Golgi brefeldin A resistant guanine nucleotide exchange factor 1 (GBF1), Chlorocebus sabaeus

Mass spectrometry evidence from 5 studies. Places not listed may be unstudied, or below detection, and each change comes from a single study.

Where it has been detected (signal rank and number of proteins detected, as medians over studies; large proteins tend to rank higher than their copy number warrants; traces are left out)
COS-7 cells [no. 1100 of 7900 (1 study)]
Vero E6 cells (Chlorocebus sabaeus with Severe acute respiratory syndrome coronavirus 2) [no. 1800 of 4400 (3 studies, 1500 to 2700)]
Vero E6 cells [no. 2100 of 5100 (2 studies, 1300 to 2800)]

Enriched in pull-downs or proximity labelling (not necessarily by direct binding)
GFP-Rac1 Q61L pull-down vs GFP alone [anti-GFP pull-downs from transfected COS7 cells]: quantified only in Rac1 Q61L (n=3)
GFP-Rac1 P29S/Q61L pull-down vs GFP alone [anti-GFP pull-downs from transfected COS7 cells]: quantified only in Rac1 P29S/Q61L (n=3)